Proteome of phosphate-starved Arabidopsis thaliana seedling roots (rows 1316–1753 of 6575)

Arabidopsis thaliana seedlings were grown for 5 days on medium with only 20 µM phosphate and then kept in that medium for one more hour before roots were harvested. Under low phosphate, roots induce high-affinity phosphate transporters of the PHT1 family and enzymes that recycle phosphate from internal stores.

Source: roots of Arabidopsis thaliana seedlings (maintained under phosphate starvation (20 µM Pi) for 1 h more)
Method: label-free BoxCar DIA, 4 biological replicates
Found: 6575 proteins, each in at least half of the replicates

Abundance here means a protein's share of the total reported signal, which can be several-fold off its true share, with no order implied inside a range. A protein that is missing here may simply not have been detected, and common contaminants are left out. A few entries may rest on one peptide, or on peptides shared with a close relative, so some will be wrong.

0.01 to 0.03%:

| gene | protein name |
| --- | --- |
| 3BETAHSD/D2 | 3beta-hydroxysteroid-dehydrogenase/decarboxylase isoform 2 |
| AAO1 | Indole-3-acetaldehyde oxidase |
| AARE | Acylamino-acid-releasing enzyme |
| ABCC1 | ABC transporter C family member 1 |
| ABCG34 | ABC transporter G family member 34 |
| ACA10 | Calcium-transporting ATPase 10, plasma membrane-type |
| ACP2/ACP3 | Acyl carrier protein 2, chloroplastic |
| ADF10 | Actin-depolymerizing factor 10 |
| ADF3 | Actin-depolymerizing factor 3 |
| ADNT1 | Mitochondrial adenine nucleotide transporter ADNT1 |
| ADT5 | Arogenate dehydratase 5, chloroplastic |
| AGO4 | Protein argonaute 4 |
| AIG2C | Protein AIG2 C |
| AK1 | Aspartokinase 1, chloroplastic |
| ANN3 | Annexin D3 |
| APR3 | 5'-adenylylsulfate reductase 3, chloroplastic |
| APS4 | ATP sulfurylase 4, chloroplastic |
| ARAC5 | Rac-like GTP-binding protein ARAC5 |
| At1g04340 | (thale cress) hypothetical protein |
| At1g08220 | AT1G08220-like protein |
| At1g11090 | (thale cress) hypothetical protein |
| At1g11360 | UspA domain-containing protein |
| AT1G20225.1 |  |
| At1g27030 | 2-oxoadipate dioxygenase/decarboxylase |
| At1g27530 | Ubiquitin-fold modifier-conjugating enzyme 1 |
| At1g45015 | MD-2-related lipid recognition domain-containing protein |
| At1g50380 | Prolyl endopeptidase |
| At1g56580 | (thale cress) hypothetical protein |
| At1g63660 | GMP synthase [glutamine-hydrolyzing] |
| At1g66430 | Probable fructokinase-6, chloroplastic |
| At1g75280 | Isoflavone reductase homolog P3 |
| At1g76140 | Prolyl endopeptidase |
| At2g21620 | (thale cress) hypothetical protein |
| At2g26230 | Uricase |
| At2g28430 | At2g28430/T1B3.5 |
| At2g32030 | Acyl-CoA N-acyltransferases (NAT) superfamily protein |
| At2g45990 | Ribosomal RNA small subunit methyltransferase G |
| At3g01130 | ATP synthase E chain |
| At3g06035 | Uncharacterized GPI-anchored protein At3g06035 |
| AT3G07720.1 |  |
| At3g14920 | Peptide N-acetyl-beta-D-glucosaminyl asparaginase amidase A N-terminal domain-containing protein |
| At3g22290 | Endoplasmic reticulum vesicle transporter protein |
| At3g23300 | Probable methyltransferase PMT1 |
| At3g46280 | Uncharacterized protein At3g46280 |
| At3g51730 | Pulmonary surfactant-associated protein B |
| AT3G54150.1 |  |
| At3g57890 | TBCC domain-containing protein 1 |
| At3g58140 | Phenylalanine--tRNA ligase, chloroplastic/mitochondrial |
| AT3G61820.1 |  |
| At3g63260 | non-specific serine/threonine protein kinase |
| At4g02340 | soluble epoxide hydrolase |
| At4g08310 | AT4G08310 protein |
| At4g09520 | Uncharacterized protein AT4g09520 |
| At4g12090 | Protein cornichon homolog 5 |
| At4g12310 | CYP706A5 |
| At4g13780 | Methionine--tRNA ligase, cytoplasmic |
| AT4G17720.1 |  |
| At4g17830 | Acetylornithine deacetylase |
| At4g23680 | Bet v I/Major latex protein domain-containing protein |
| At4g28360 | Large ribosomal subunit protein uL22c |
| At4g28480 | DNAJ heat shock family protein |
| At4g29700 | Uncharacterized protein |
| At4g31140 | Glucan endo-1,3-beta-glucosidase 5 |
| At4g34920 | Phosphatidylinositol-specific phospholipase C X domain-containing protein |
| At4g36195 | Prolyl carboxypeptidase like protein |
| At4g38220 | N-acyl-aliphatic-L-amino acid amidohydrolase |
| At5g06060 | Tropinone reductase homolog At5g06060 |
| At5g08300 | Succinate--CoA ligase [ADP-forming] subunit alpha-1, mitochondrial |
| At5g10600 | Cytochrome P450 like protein |
| At5g11900 | Translation machinery-associated protein 22 |
| At5g13560 | At5g13560 |
| At5g14150 | DUF642 domain-containing protein |
| AT5G16550.1 |  |
| At5g16940 | Carbon-sulfur lyase |
| At5g17190 | Endoplasmic reticulum transmembrane protein |
| At5g20660 | Zn-dependent exopeptidases superfamily protein |
| At5g27450 | Mevalonate kinase |
| At5g35680 | Eukaryotic translation initiation factor 4C |
| AT5G43960.1 |  |
| At5g53850 | Probable bifunctional methylthioribulose-1-phosphate dehydratase/enolase-phosphatase E1 |
| At5g58100 | Transmembrane protein |
| At5g66590 | (thale cress) hypothetical protein |
| AT5G66920.1 |  |
| atpB | ATP synthase subunit beta, chloroplastic |
| ATTI4 | Defensin-like protein 196 |
| AVT6A | Amino acid transporter AVT6A |
| BCA4 | Beta carbonic anhydrase 4 |
| BETAC-AD | Beta-adaptin-like protein C |
| BIG | Auxin transport protein BIG |
| BIG2 | Brefeldin A-inhibited guanine nucleotide-exchange protein 2 |
| BRR2A | DExH-box ATP-dependent RNA helicase DExH12 |
| BSK7 | Serine/threonine-protein kinase BSK7 |
| BTR1 | Protein BTR1 |
| CAD5 | Cinnamyl alcohol dehydrogenase 5 |
| CAS | Exportin-2 |
| CATHB3 | Cathepsin B-like protease 3 |
| CBF5 | H/ACA ribonucleoprotein complex subunit 4 |
| CBSX3 | CBS domain-containing protein CBSX3, mitochondrial |
| CCC1 | Cation-chloride cotransporter 1 |
| CCT6A | T-complex protein 1 subunit zeta 1 |
| CDC73 | Protein CDC73 homolog |
| CINV1 | Alkaline/neutral invertase CINV1 |
| CLPC1 | Chaperone protein ClpC1, chloroplastic |
| CPX1 | Coproporphyrinogen-III oxidase 1, chloroplastic |
| CRB | 12S seed storage protein CRB |
| CRYD | Cryptochrome DASH, chloroplastic/mitochondrial |
| CSN3 | COP9 signalosome complex subunit 3 |
| CSN5A | COP9 signalosome complex subunit 5a |
| CYP705A12 | Cytochrome P450 705A12 |
| CYP71B15 | Bifunctional dihydrocamalexate synthase/camalexin synthase |
| D14 | Strigolactone esterase D14 |
| DAPB1 | 4-hydroxy-tetrahydrodipicolinate reductase 1, chloroplastic |
| DAPF | Diaminopimelate epimerase, chloroplastic |
| DEK4 | DEK domain-containing chromatin-associated protein 4 |
| DIT2-1 | Dicarboxylate transporter 2.1, chloroplastic |
| DJ1D | Protein DJ-1 homolog D |
| DRG3 | Developmentally-regulated G-protein 3 |
| DXR | 1-deoxy-D-xylulose 5-phosphate reductoisomerase, chloroplastic |
| EMB1027 | Arginine--tRNA ligase, chloroplastic/mitochondrial |
| EMB2731 | ER membrane protein complex subunit 8/9 homolog |
| ERD3 | Probable methyltransferase PMT21 |
| ERD7 | Protein EARLY-RESPONSIVE TO DEHYDRATION 7, chloroplastic |
| EXPA10 | Expansin-A10 |
| FACT | Fatty alcohol:caffeoyl-CoA acyltransferase |
| FDH1 | Formate dehydrogenase, chloroplastic/mitochondrial |
| FHY | Bifunctional riboflavin kinase/FMN phosphatase |
| FIB1 | rRNA 2'-O-methyltransferase fibrillarin 1 |
| FKBP12 | Peptidyl-prolyl cis-trans isomerase FKBP12 |
| FKBP15-2 | Peptidyl-prolyl cis-trans isomerase FKBP15-2 |
| FLA8 | Fasciclin-like arabinogalactan protein 8 |
| FMT | Clustered mitochondria protein |
| FRO1 | NADH dehydrogenase [ubiquinone] iron-sulfur protein 4, mitochondrial |
| FYPP1 | Phytochrome-associated serine/threonine-protein phosphatase 1 |
| G6PD6 | Glucose-6-phosphate 1-dehydrogenase 6, cytoplasmic |
| GER3 | Germin-like protein subfamily 3 member 3 |
| GGH1 | Gamma-glutamyl hydrolase 1 |
| GGT3 | Glutathione hydrolase 3 |
| GLN1-1 | Glutamine synthetase cytosolic isozyme 1-1 |
| GLP9 | Germin-like protein subfamily 1 member 8 |
| GRF8 | 14-3-3-like protein G-BOX factor 14 kappa |
| GSA2 | Glutamate-1-semialdehyde 2,1-aminomutase 2, chloroplastic |
| GSL-OH | Probable 2-oxoacid dependent dioxygenase |
| GSTU5 | Glutathione S-transferase U5 |
| GYRBC/GYRBM | DNA gyrase subunit B, chloroplastic |
| HOP2 | Hsp70-Hsp90 organizing protein 2 |
| HSP70-3 | Heat shock 70 kDa protein 3 |
| IF3-1 | Translation initiation factor IF3-1, mitochondrial |
| IMP1B | Mitochondrial ATP-independent inner membrane protease subunit 2 |
| KNAT5/KNAT4/KNAT3 | Homeobox protein knotted-1-like 5 |
| KPNB1 | Importin subunit beta-1 |
| LHCB4.1 | Chlorophyll a-b binding protein CP29.1, chloroplastic |
| LTP2 | Non-specific lipid-transfer protein 2 |
| MES2 | Methylesterase 2 |
| MP3 | Probable steroid-binding protein 3 |
| MPC4 | Mitochondrial pyruvate carrier 4 |
| MPPalpha2 | Probable mitochondrial-processing peptidase subunit alpha-2, chloroplastic/mitochondrial |
| MSI2 | WD-40 repeat-containing protein MSI2 |
| NAD9 | NADH dehydrogenase [ubiquinone] iron-sulfur protein 3 |
| NHL3 | NDR1/HIN1-like protein 3 |
| NPF5.16 | Protein NRT1/ PTR FAMILY 5.16 |
| NRPB2 | DNA-directed RNA polymerase II subunit 2 |
| NUDT14 | Nudix hydrolase 14, chloroplastic |
| NUDT15 | Nudix hydrolase 15, mitochondrial |
| NUDT16 | Nudix hydrolase 16, mitochondrial |
| OASB | Cysteine synthase, chloroplastic/chromoplastic |
| OCT1 | Organic cation/carnitine transporter 1 |
| OEP24B | Outer envelope pore protein 24B, chloroplastic |
| OTC | Ornithine transcarbamylase, chloroplastic |
| PAA2 | Proteasome subunit alpha type-6-B |
| PAB4 | Polyadenylate-binding protein 4 |
| PBG1 | Proteasome subunit beta type-4 |
| PCMP-H43 | Pentatricopeptide repeat-containing protein At3g12770 |
| PCNA2 | Proliferating cell nuclear antigen 2 |
| PCS1 | Glutathione gamma-glutamylcysteinyltransferase 1 |
| PER10 | Peroxidase 10 |
| PER23 | Peroxidase 23 |
| PER72 | Peroxidase 72 |
| PFD2 | Prefoldin subunit 2 |
| PFD6 | Prefoldin subunit 6 |
| PFP-BETA1 | Pyrophosphate--fructose 6-phosphate 1-phosphotransferase subunit beta 1 |
| PHB6 | Prohibitin-6, mitochondrial |
| PLM | Protein PHLOEM UNLOADING MODULATOR |
| PME46 | Probable pectinesterase/pectinesterase inhibitor 46 |
| PNSL5 | Photosynthetic NDH subunit of lumenal location 5, chloroplastic |
| PPR336 | Small ribosomal subunit protein mS86 (rPPR1) |
| PRMT13 | Probable histone-arginine methyltransferase 1.3 |
| PTI12 | PTI1-like tyrosine-protein kinase 2 |
| PVA42 | Vesicle-associated protein 4-2 |
| PXM16 | Insulin-degrading enzyme-like 1, peroxisomal |
| PYD2 | Dihydropyrimidinase |
| PYD3 | Beta-ureidopropionase |
| PYL1 | Abscisic acid receptor PYL1 |
| PYRB | Aspartate carbamoyltransferase, chloroplastic |
| RABA2C | Ras-related protein RABA2c |
| RABA2D | Ras-related protein RABA2d |
| RAD23B | Ubiquitin receptor RAD23b |
| RANBP1B | Ran-binding protein 1 homolog b |
| RANGAP2 | RAN GTPase-activating protein 2 |
| RBP45B | Polyadenylate-binding protein RBP45B |
| RCA | Ribulose bisphosphate carboxylase/oxygenase activase, chloroplastic |
| RECA | DNA repair protein recA homolog 1, chloroplastic |
| RHD3 | Protein ROOT HAIR DEFECTIVE 3 |
| RPL13B | Large ribosomal subunit protein eL13z |
| RPL18C | Large ribosomal subunit protein eL18x |
| RPL24B | Large ribosomal subunit protein eL24y |
| RPL32B | Large ribosomal subunit protein eL32y |
| RPL34B | Large ribosomal subunit protein eL34y |
| RPL6A | Large ribosomal subunit protein eL6z |
| RPN10 | 26S proteasome non-ATPase regulatory subunit 4 homolog |
| RPN9A | 26S proteasome non-ATPase regulatory subunit 13 homolog A |
| RPP2B | Large ribosomal subunit protein P2y |
| RPS15D | Small ribosomal subunit protein uS19x |
| RPS3 | Small ribosomal subunit protein uS3m |
| RPS3B | Small ribosomal subunit protein uS3y |
| RPS7A | Small ribosomal subunit protein eS7z |
| RPT4A | 26S proteasome regulatory subunit 10B homolog A |
| RTNLB1 | Reticulon-like protein B1 |
| RTNLB8 | Reticulon-like protein B8 |
| SAC7 | Phosphoinositide phosphatase SAC7 |
| SAT5 | Serine acetyltransferase 5 |
| SBP2 | Selenium-binding protein 2 |
| SCAMP3 | Secretory carrier-associated membrane protein 3 |
| SCL5 | Scarecrow-like protein 5 |
| SDN1 | Small RNA degrading nuclease 1 |
| SDRA | Short-chain dehydrogenase/reductase SDRA |
| SEC24C | Protein transport protein SEC24 C |
| SEC31B | Protein transport protein SEC31 homolog B |
| SFGH | S-formylglutathione hydrolase |
| SHM3 | Serine hydroxymethyltransferase 3, chloroplastic |
| SHM6 | Serine hydroxymethyltransferase 6 |
| SMD3B | Small nuclear ribonucleoprotein SmD3b |
| SMT2 | 24-methylenesterol C-methyltransferase 2 |
| SOT18 | Cytosolic sulfotransferase 18 |
| SPHK2 | Sphingosine kinase 2 |
| SPPA | Serine protease SPPA, chloroplastic |
| SQD1 | UDP-sulfoquinovose synthase, chloroplastic |
| SRPP | Protein SEED AND ROOT HAIR PROTECTIVE PROTEIN |
| SSL12 | Protein STRICTOSIDINE SYNTHASE-LIKE 12 |
| STY46 | Serine/threonine-protein kinase STY46 |
| SUS6 | Sucrose synthase 6 |
| SYT5 | Synaptotagmin-5 |
| TGG1 | Myrosinase 1 |
| THF1 | Protein THYLAKOID FORMATION 1, chloroplastic |
| THIC | Phosphomethylpyrimidine synthase, chloroplastic |
| TIC110 | Protein TIC110, chloroplastic |
| TIK | TIR domain-containing protein |
| TPC1 | Two pore calcium channel protein 1 |
| TPS7 | Probable alpha,alpha-trehalose-phosphate synthase [UDP-forming] 7 |
| TPS9 | Probable alpha,alpha-trehalose-phosphate synthase [UDP-forming] 9 |
| TSN2 | Ribonuclease TUDOR 2 |
| TUBB4 | Tubulin beta-4 chain |
| UBP24 | Ubiquitin carboxyl-terminal hydrolase 24 |
| UGGT | UDP-glucose:glycoprotein glucosyltransferase |
| UGT71C2 | UDP-glycosyltransferase 71C2 |
| UGT71C5 | UDP-glycosyltransferase 71C5 |
| UGT73B1 | UDP-glycosyltransferase 73B1 |
| UGT78D2 | Flavonol 3-O-glucosyltransferase |
| UKL3 | Uridine kinase-like protein 3 |
| UMK3 | UMP-CMP kinase 3 |
| VCL1 | Protein VACUOLELESS1 |
| VIK | Serine/threonine-protein kinase VIK |
| VRN1 | B3 domain-containing transcription factor VRN1 |
| XDH1 | Xanthine dehydrogenase 1 |
| ZIP2 | Zinc transporter 2 |

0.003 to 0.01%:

| symbol | name |
| --- | --- |
| ABCI6 | ABC transporter I family member 6, chloroplastic |
| accD | Acetyl-coenzyme A carboxylase carboxyl transferase subunit beta, chloroplastic |
| AED3 | Aspartyl protease AED3 |
| AGO1 | Protein argonaute 1 |
| AHP2 | Histidine-containing phosphotransfer protein 2 |
| AIR3 | Subtilisin-like protease SBT5.3 |
| AKHSDH2 | Bifunctional aspartokinase/homoserine dehydrogenase 2, chloroplastic |
| AKR4C8 | Aldo-keto reductase family 4 member C8 |
| ALEU | Thiol protease aleurain |
| AMC1 | Metacaspase-1 |
| AMY3 | Alpha-amylase 3, chloroplastic |
| ANT1 | Amino acid transporter ANT1 |
| ARF3 | ADP-ribosylation factor 3 |
| At1g01080 | RNA-binding (RRM/RBD/RNP motifs) family protein |
| At1g09310 | T31J12.3 protein |
| At1g14910 | Putative clathrin assembly protein At1g14910 |
| At1g14960 | (thale cress) hypothetical protein |
| At1g16820 | Vacuolar ATP synthase catalytic subunit-related / V-ATPase-related / vacuolar proton pump-like protein |
| At1g18980 | Germin-like protein subfamily T member 2 |
| At1g23440 | (thale cress) hypothetical protein |
| At1g33590 | Leucine-rich repeat (LRR) family protein |
| At1g44960 | SNARE associated Golgi protein family |
| At1g47710 | Serpin-ZX |
| At1g54220 | Dihydrolipoyllysine-residue acetyltransferase component 3 of pyruvate dehydrogenase complex, mitochondrial |
| At1g56680 | chitinase |
| At1g64650 | Molybdate-anion transporter |
| AT1G66410.1 |  |
| At1g68650 | GDT1-like protein 5 |
| At1g71170 | Probable 3-hydroxyisobutyrate dehydrogenase-like 2, mitochondrial |
| At2g10940 | At2g10940/F15K19.1 |
| AT2G25160.1 |  |
| At2g25430 | Putative clathrin assembly protein At2g25430 |
| At2g25910 | 3'-5' exonuclease domain-containing protein / K homology domain-containing protein / KH domain-containing protein |
| At2g30720 | Uncharacterized protein At2g30720 |
| At2g32640 | Uncharacterized protein At2g32640 |
| At2g34930 | Disease resistance family protein / LRR family protein |
| At2g37690 | phosphoribosylaminoimidazole carboxylase |
| At2g39630 | Nucleotide-diphospho-sugar transferases superfamily protein |
| At3g05230 | Signal peptidase complex subunit 3A |
| At3g08943 | ARM repeat superfamily protein |
| At3g11400 | Eukaryotic translation initiation factor 3 subunit like protein |
| At3g14220 | GDSL esterase/lipase At3g14220 |
| At3g25545 | AT3g25550/MWL2_17 |
| At3g47590 | Alpha/beta-Hydrolases superfamily protein |
| At3g51250 | Senescence/dehydration-associated protein At3g51250 |
| At4g07390/At5g59470 | Mannose-P-dolichol utilization defect 1 protein homolog 2 |
| At4g17270 | Putative MO25-like protein At4g17270 |
| At4g18440 | Adenylosuccinate lyase |
| At4g22530 | S-adenosyl-L-methionine-dependent methyltransferases superfamily protein |
| At4g22670 | FAM10 family protein At4g22670 |
| At4g24920 | SecE/sec61-gamma protein transport protein |
| At4g26870 | Aspartate--tRNA ligase 1, cytoplasmic |
| At4g30140 | GDSL esterase/lipase At4g30140 |
| At4g37210 | Tetratricopeptide SHNi-TPR domain-containing protein |
| At5g02740 | Uncharacterized protein At5g02740 |
| At5g13450 | ATP synthase subunit O, mitochondrial |
| At5g22880 | Histone H2B.10 |
| At5g24710 | Uncharacterized protein At5g24710 |
| At5g27670 | Probable histone H2A.5 |
| At5g38960 | Putative germin-like protein subfamily 1 member 12 |
| AT5G41970.1 |  |
| At5g43580 | Uncharacterized protein At5g43580 |
| AT5G47420.1 |  |
| At5g48020 | 2-oxoglutarate (2OG) and Fe(II)-dependent oxygenase superfamily protein |
| At5g51830 | Probable fructokinase-7 |
| At5g56900 | Zinc finger CCCH domain-containing protein 64 |
| At5g57700 | Sialidase domain-containing protein |
| At5g61240 | Cf-5 disease resistance protein-like |
| At5g61970 | Signal recognition particle subunit SRP68 |
| At5g67630 | RuvB-like helicase |
| AVT1C | Amino acid transporter AVT1C |
| BCA2 | Beta carbonic anhydrase 2, chloroplastic |
| BGAL6 | Beta-galactosidase 6 |
| BON2 | Protein BONZAI 2 |
| BOU | Mitochondrial carnitine/acylcarnitine carrier-like protein |
| BXL6 | Probable beta-D-xylosidase 6 |
| CAC3 | Acetyl-coenzyme A carboxylase carboxyl transferase subunit alpha, chloroplastic |
| CAT9 | Cationic amino acid transporter 9, chloroplastic |
| CER26 | Protein ECERIFERUM 26 |
| CIB22 | NADH dehydrogenase [ubiquinone] 1 beta subcomplex subunit 9 |
| CLPR1 | ATP-dependent Clp protease proteolytic subunit-related protein 1, chloroplastic |
| CPN60B3 | Chaperonin 60 subunit beta 3, chloroplastic |
| CSN1 | COP9 signalosome complex subunit 1 |
| CWINV6 | Beta-fructofuranosidase, insoluble isoenzyme CWINV6 |
| CXE5 | Probable carboxylesterase 5 |
| CYP21-4 | Peptidyl-prolyl cis-trans isomerase CYP21-4 |
| CYP708A2 | Cytochrome P450 708A2 |
| CYP79F1 | Dihomomethionine N-hydroxylase |
| CYTC-1 | Cytochrome c-1 |
| DCD | Bifunctional D-cysteine desulfhydrase/1-aminocyclopropane-1-carboxylate deaminase, mitochondrial |
| DHAR2 | Glutathione S-transferase DHAR2 |
| DRG1 | Developmentally-regulated G-protein 1 |
| DRP2B | Dynamin-2B |
| E1 ALPHA | Pyruvate dehydrogenase E1 component subunit alpha-1, mitochondrial |
| ECR | Very-long-chain enoyl-CoA reductase |
| EIF2B | Eukaryotic translation initiation factor 2 subunit beta |
| ELF5A-1 | Eukaryotic translation initiation factor 5A-1 |
| FAP1 | Fatty-acid-binding protein 1 |
| FATA | Oleoyl-acyl carrier protein thioesterase 1, chloroplastic |
| FAX2 | Protein FATTY ACID EXPORT 2, chloroplastic |
| FER3 | Ferritin-3, chloroplastic |
| FER4 | Ferritin-4, chloroplastic |
| FOX1 | Berberine bridge enzyme-like 3 |
| FUC95A | Alpha-L-fucosidase 2 |
| GAMMACA3 | Gamma carbonic anhydrase 3, mitochondrial |
| GASA4 | Gibberellin-regulated protein 4 |
| GH3.17 | Indole-3-acetic acid-amido synthetase GH3.17 |
| GLN1-2 | Glutamine synthetase cytosolic isozyme 1-2 |
| GLX2-2 | Hydroxyacylglutathione hydrolase cytoplasmic |
| GLX2-4 | Probable hydroxyacylglutathione hydrolase 2, chloroplastic |
| GPX5 | Probable glutathione peroxidase 5 |
| GRF6 | 14-3-3-like protein G-BOX factor 14 lambda |
| HPR2 | Glyoxylate/hydroxypyruvate reductase A HPR2 |
| IPMS2 | 2-isopropylmalate synthase 2, chloroplastic |
| JAL22 | Jacalin-related lectin 22 |
| KCR1 | Very-long-chain 3-oxoacyl-CoA reductase 1 |
| LPCAT2 | Lysophospholipid acyltransferase 2 |
| LSM3A | Sm-like protein LSM3A |
| MDC12.19 | Protein GET4 |
| MES1 | Methylesterase 1 |
| MORF5/MORF6 | Multiple organellar RNA editing factor 5, chloroplastic/mitochondrial |
| MTN1 | 5'-methylthioadenosine nucleosidase |
| NANA | Aspartic proteinase NANA, chloroplast |
| NAP1;3 | Nucleosome assembly protein 1;3 |
| NDPK2 | Nucleoside diphosphate kinase II, chloroplastic |
| NLP2 | Deaminated glutathione amidase, chloroplastic/cytosolic |
| NSP5 | Thiohydroximate-O-sulfate sulfur/sulfate-lyase (nitrile-forming) NSP5 |
| NTF2 | Nuclear transport factor 2 |
| OASC | Cysteine synthase, mitochondrial |
| PAP27 | Probable inactive purple acid phosphatase 27 |
| PDIL2-2 | Protein disulfide-isomerase like 2-2 |
| PDIL5-1 | Protein disulfide-isomerase 5-1 |
| PER50 | Peroxidase 50 |
| POT3 | Potassium transporter 3 |
| PP2A5 | Serine/threonine-protein phosphatase PP2A-5 catalytic subunit |
| PPA5 | Soluble inorganic pyrophosphatase 5 |
| PREP1 | Presequence protease 1, chloroplastic/mitochondrial |
| PRR2 | Pinoresinol reductase 2 |
| PYR1 | Abscisic acid receptor PYR1 |
| RABB1C | Ras-related protein RABB1c |
| RABD2B | Ras-related protein RABD2b |
| RE | Protein RETICULATA, chloroplastic |
| RER2 | Protein RETICULATA-RELATED 2, chloroplastic |
| RPI3 | Probable ribose-5-phosphate isomerase 3, chloroplastic |
| RPL10AB | Large ribosomal subunit protein uL1y |
| RPL13AD | Large ribosomal subunit protein uL13w |
| RPL14A | Large ribosomal subunit protein eL14z |
| RPL32A | Large ribosomal subunit protein eL32z |
| RPP1A | Large ribosomal subunit protein P1w |
| RPS12C | Small ribosomal subunit protein eS12y |
| RPS20A | Small ribosomal subunit protein uS10z/uS10x |
| RPS2C | Small ribosomal subunit protein uS5x |
| SBT1.6 | Subtilisin-like protease SBT1.6 |
| SCPL29 | Serine carboxypeptidase-like 29 |
| SDH6 | Succinate dehydrogenase subunit 6, mitochondrial |
| SDR4 | Short-chain dehydrogenase reductase 4 |
| SEC13B | Protein transport protein SEC13 homolog B |
| SEC23B | Protein transport protein SEC23 B |
| SMD3A | Small nuclear ribonucleoprotein SmD3a |
| SSL5 | Protein STRICTOSIDINE SYNTHASE-LIKE 5 |
| SSL9 | Protein STRICTOSIDINE SYNTHASE-LIKE 9 |
| SYP121 | Syntaxin-121 |
| TIM22-2 | Chloroplastic import inner membrane translocase subunit TIM22-2 |
| TOC75-3 | Protein TOC75-3, chloroplastic |
| TSB2 | Tryptophan synthase beta chain 2, chloroplastic |
| UGD1 | UDP-glucose 6-dehydrogenase 1 |
| UGD3 | UDP-glucose 6-dehydrogenase 3 |
| UGT71C3 | UDP-glycosyltransferase 71C3 |
| UGT89C1 | Flavonol 7-O-rhamnosyltransferase |
| VIP1 | Inositol hexakisphosphate and diphosphoinositol-pentakisphosphate kinase VIP1 |
| VPS41 | Vacuolar protein sorting-associated protein 41 homolog |
| VTI12 | Vesicle transport v-SNARE 12 |
| XTH16/XTH15 | Probable xyloglucan endotransglucosylase/hydrolase protein 16 |
| XTH26 | Probable xyloglucan endotransglucosylase/hydrolase protein 26 |